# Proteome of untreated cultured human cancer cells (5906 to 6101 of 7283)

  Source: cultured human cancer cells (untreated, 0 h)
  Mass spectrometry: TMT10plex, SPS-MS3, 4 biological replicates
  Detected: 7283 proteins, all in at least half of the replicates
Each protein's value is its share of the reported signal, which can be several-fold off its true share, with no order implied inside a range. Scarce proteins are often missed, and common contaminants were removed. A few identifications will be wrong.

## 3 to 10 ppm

| gene name | description |
| --- | --- |
| ACD | Adrenocortical dysplasia protein homolog |
| ADAT1 | tRNA-specific adenosine deaminase 1 |
| AGGF1 | Angiogenic factor with G patch and FHA domains 1 |
| AHDC1 | Transcription factor Gibbin |
| ALKBH4 | Alpha-ketoglutarate-dependent dioxygenase alkB homolog 4 |
| ANKRD49 | Ankyrin repeat domain-containing protein 49 |
| APBA3 | Amyloid-beta A4 precursor protein-binding family A member 3 |
| APEX2 | DNA-(apurinic or apyrimidinic site) endonuclease 2 |
| ARHGAP4 | Rho GTPase-activating protein 4 |
| ARVCF | Splicing regulator ARVCF |
| ATG2A | Autophagy-related protein 2 homolog A |
| ATP2C1 | Calcium-transporting ATPase type 2C member 1 |
| BBC3 | Bcl-2-binding component 3, isoforms 1/2 |
| BCORL1 | BCL-6 corepressor-like protein 1 |
| BTBD2 | BTB/POZ domain-containing protein 2 |
| C5orf24 | UPF0461 protein C5orf24 |
| CAMK1 | Calcium/calmodulin-dependent protein kinase type 1 |
| CAPG | Macrophage-capping protein |
| CCDC32 | Coiled-coil domain-containing protein 32 |
| CD276 | CD276 antigen |
| CD99 | CD99 antigen |
| CDAN1 | Codanin-1 |
| CDC25C | M-phase inducer phosphatase 3 |
| CDKAL1 | Threonylcarbamoyladenosine tRNA methylthiotransferase |
| CEBPZOS | Protein CEBPZOS |
| CENPH | Centromere protein H |
| CENPU | Centromere protein U |
| CEP120 | Centrosomal protein of 120 kDa |
| CERCAM | Inactive glycosyltransferase 25 family member 3 |
| CFAP418 | Cilia- and flagella-associated protein 418 |
| CHMP5 | Charged multivesicular body protein 5 |
| CIAO2B | Cytosolic iron-sulfur assembly component 2B |
| CMC2 | COX assembly mitochondrial protein 2 homolog |
| CNRIP1 | CB1 cannabinoid receptor-interacting protein 1 |
| CPAP | Centrosomal P4.1-associated protein |
| CPNE2 | Copine-2 |
| CRAMP1 | Protein cramped-like |
| CRY1 | Cryptochrome-1 |
| CXADR | Coxsackievirus and adenovirus receptor |
| CXXC4 | CXXC-type zinc finger protein 4 |
| CYBRD1 | Plasma membrane ascorbate-dependent reductase CYBRD1 |
| DCAF12 | DDB1- and CUL4-associated factor 12 |
| DCAF15 | DDB1- and CUL4-associated factor 15 |
| DEF6 | Differentially expressed in FDCP 6 homolog |
| DNAJC30 | DnaJ homolog subfamily C member 30, mitochondrial |
| DOCK6 | Dedicator of cytokinesis protein 6 |
| DOCK9 | Dedicator of cytokinesis 9 |
| DPH7 | Diphthine methyltransferase |
| DTWD2 | tRNA-uridine aminocarboxypropyltransferase 2 |
| DUSP9 | Dual specificity protein phosphatase 9 |
| ENO2 | Gamma-enolase |
| F11R | Junctional adhesion molecule A |
| F8A1 | 40-kDa huntingtin-associated protein |
| FAAP24 | Fanconi anemia core complex-associated protein 24 |
| FAM118A | Protein FAM118A |
| FAM20B | Glycosaminoglycan xylosylkinase |
| FAM8A1 | Protein FAM8A1 |
| FANCA | Fanconi anemia group A protein |
| FBXL15 | F-box/LRR-repeat protein 15 |
| FBXL18 | F-box/LRR-repeat protein 18 |
| FBXO45 | F-box/SPRY domain-containing protein 1 |
| FBXO9 | F-box only protein 9 |
| FBXW11 | F-box/WD repeat-containing protein 11 |
| FCHSD1 | F-BAR and double SH3 domains protein 1 |
| FERRY3 | Ferry endosomal RAB5 effector complex subunit 3 |
| FHIT | Bis(5'-adenosyl)-triphosphatase |
| FMNL3 | Formin-like protein 3 |
| GET4 | Golgi to ER traffic protein 4 homolog |
| GGCX | Vitamin K-dependent gamma-carboxylase |
| GLI1 | Zinc finger protein GLI1 |
| GLRX5 | Glutaredoxin-related protein 5, mitochondrial |
| GON4L | GON-4-like protein |
| GPN3 | GPN-loop GTPase 3 |
| GPS2 | G protein pathway suppressor 2 |
| GSTT1 | Glutathione S-transferase theta-1 |
| HDHD2 | Haloacid dehalogenase-like hydrolase domain-containing protein 2 |
| HEBP2 | Heme-binding protein 2 |
| HIKESHI | Protein Hikeshi |
| HMGN4 | High mobility group nucleosome-binding domain-containing protein 4 |
| HSDL1 | Inactive hydroxysteroid dehydrogenase-like protein 1 |
| IFT122 | Intraflagellar transport protein 122 homolog |
| IGSF3 | Immunoglobulin superfamily member 3 |
| INTS2 | Integrator complex subunit 2 |
| INTS6L | Integrator complex subunit 6-like |
| INTS7 | Integrator complex subunit 7 |
| KAT6B | Histone acetyltransferase KAT6B |
| KIAA1549 | UPF0606 protein KIAA1549 |
| KIF16B | Kinesin-like protein KIF16B |
| KRBA1 | Protein KRBA1 |
| L1RE1 | LINE-1 retrotransposable element ORF1 protein |
| L3MBTL2 | Lethal(3)malignant brain tumor-like protein 2 |
| LPIN3 | Phosphatidate phosphatase LPIN3 |
| LRP4 | Low-density lipoprotein receptor-related protein 4 |
| LRRC8A | Volume-regulated anion channel subunit LRRC8A |
| LSM11 | U7 snRNA-associated Sm-like protein LSm11 |
| MAP1LC3A | Microtubule-associated protein 1 light chain 3 alpha |
| MAP1LC3B/MAP1LC3B2 | Microtubule-associated protein 1 light chain 3 beta |
| MAT1A | S-adenosylmethionine synthase isoform type-1 |
| MCC | Colorectal mutant cancer protein |
| MCL1 | Induced myeloid leukemia cell differentiation protein Mcl-1 |
| METTL18 | Histidine protein methyltransferase 1 homolog |
| METTL26 | Methyltransferase-like 26 |
| MGAT1 | Alpha-1,3-mannosyl-glycoprotein 2-beta-N-acetylglucosaminyltransferase |
| MLXIP | MLX-interacting protein |
| MMACHC | Cyanocobalamin reductase / alkylcobalamin dealkylase |
| MPHOSPH9 | M-phase phosphoprotein 9 |
| MPLKIP | M-phase-specific PLK1-interacting protein |
| MPP1 | 55 kDa erythrocyte membrane protein |
| MRPL12 | Large ribosomal subunit protein bL12m |
| MRPL52 | Large ribosomal subunit protein mL52 |
| MTMR9 | Myotubularin-related protein 9 |
| MTRES1 | Mitochondrial transcription rescue factor 1 |
| MYPOP | Myb-related transcription factor, partner of profilin |
| NAA80 | N-alpha-acetyltransferase 80 |
| NDUFA3 | NADH dehydrogenase [ubiquinone] 1 alpha subcomplex subunit 3 |
| NECTIN1 | Nectin-1 |
| NRBP2 | Nuclear receptor-binding protein 2 |
| NSUN3 | tRNA (cytosine(34)-C(5))-methyltransferase, mitochondrial |
| NUDT11 | Diphosphoinositol polyphosphate phosphohydrolase 3-beta |
| PARP9 | Protein mono-ADP-ribosyltransferase PARP9 |
| PASK | PAS domain-containing serine/threonine-protein kinase |
| PCBP4 | Poly(rC)-binding protein 4 |
| PCNX3 | Pecanex-like protein 3 |
| PET117 | Protein PET117 homolog, mitochondrial |
| PIAS2 | E3 SUMO-protein ligase PIAS2 |
| PIGK | GPI-anchor transamidase |
| PISD | Phosphatidylserine decarboxylase proenzyme, mitochondrial |
| PLEKHH3 | Pleckstrin homology domain-containing family H member 3 |
| POC5 | Centrosomal protein POC5 |
| POMGNT2 | Protein O-linked-mannose beta-1,4-N-acetylglucosaminyltransferase 2 |
| PRDM15 | PR domain zinc finger protein 15 |
| PRNP | Major prion protein |
| PSMG4 | Proteasome assembly chaperone 4 |
| PTPRA | Receptor-type tyrosine-protein phosphatase alpha |
| RAB3A | Ras-related protein Rab-3A |
| RAB5B | Ras-related protein Rab-5B |
| RAPGEF2 | Rap guanine nucleotide exchange factor 2 |
| RASSF1 | Ras association domain-containing protein 1 |
| RBMS2 | RNA-binding motif, single-stranded-interacting protein 2 |
| REST | RE1-silencing transcription factor |
| RGS1 | Regulator of G-protein signaling 1 |
| RIPK2 | Receptor-interacting serine/threonine-protein kinase 2 |
| RNASET2 | Ribonuclease T2 |
| RNF166 | E3 ubiquitin-protein ligase RNF166 |
| RPS6KA4 | Ribosomal protein S6 kinase alpha-4 |
| RRAGB | Ras-related GTP-binding protein B |
| RUFY2 | RUN and FYVE domain-containing protein 2 |
| RWDD2B | RWD domain-containing protein 2B |
| RWDD3 | RWD domain-containing protein 3 |
| SAV1 | Protein salvador homolog 1 |
| SCARF2 |  |
| SEPSECS | O-phosphoseryl-tRNA(Sec) selenium transferase |
| SFR1 | Swi5-dependent recombination DNA repair protein 1 homolog |
| SIRT3 | NAD-dependent protein deacetylase sirtuin-3, mitochondrial |
| SLC25A15 | Mitochondrial ornithine transporter 1 |
| SLX4 | Structure-specific endonuclease subunit SLX4 |
| SMG5 | Nonsense-mediated mRNA decay factor SMG5 |
| SMUG1 | Single-strand selective monofunctional uracil DNA glycosylase |
| SPRED2 | Sprouty-related, EVH1 domain-containing protein 2 |
| SPRYD7 | SPRY domain-containing protein 7 |
| SSBP4 | Single-stranded DNA-binding protein 4 |
| SSH1 | Protein phosphatase Slingshot homolog 1 |
| SSR3 | Translocon-associated protein subunit gamma |
| STT3A | Dolichyl-diphosphooligosaccharide--protein glycosyltransferase subunit STT3A |
| STX6 | Syntaxin-6 |
| SUN2 | SUN domain-containing protein 2 |
| SUPT20H | Transcription factor SPT20 homolog |
| SYNJ2 | Synaptojanin-2 |
| TANGO6 | Transport and Golgi organization protein 6 homolog |
| TASP1 | Threonine aspartase 1 |
| TBC1D25 | TBC1 domain family member 25 |
| TENT4B | Terminal nucleotidyltransferase 4B |
| TEX30 | Testis-expressed protein 30 |
| TLCD1 | TLC domain-containing protein 1 |
| TMEM14C | Transmembrane protein 14C |
| TNPO2 | Transportin-2 |
| TRMT61A | tRNA (adenine(58)-N(1))-methyltransferase catalytic subunit TRMT61A |
| TRPC4 | Short transient receptor potential channel 4 |
| UBIAD1 | UbiA prenyltransferase domain-containing protein 1 |
| UPP1 | Uridine phosphorylase 1 |
| UQCC6 | Ubiquinol-cytochrome c reductase complex assembly factor 6 |
| USF2 | Upstream stimulatory factor 2 |
| USP33 | Ubiquitin carboxyl-terminal hydrolase 33 |
| VAV2 | Guanine nucleotide exchange factor VAV2 |
| VMA12 | Vacuolar ATPase assembly protein VMA12 |
| VPS8 | Vacuolar protein sorting-associated protein 8 homolog |
| WDFY2 | WD repeat and FYVE domain-containing protein 2 |
| YIPF6 | Protein YIPF6 |
| ZBTB12 | Zinc finger and BTB domain-containing protein 12 |
| ZCCHC14 | Zinc finger CCHC domain-containing protein 14 |
| ZFP1 | Zinc finger protein 1 homolog |
| ZNF239 | Zinc finger protein 239 |
| ZNF581 | Zinc finger protein 581 |
| ZNF609 | Zinc finger protein 609 |
| ZNF652 | Zinc finger protein 652 |
| ZSCAN31 | Zinc finger and SCAN domain-containing protein 31 |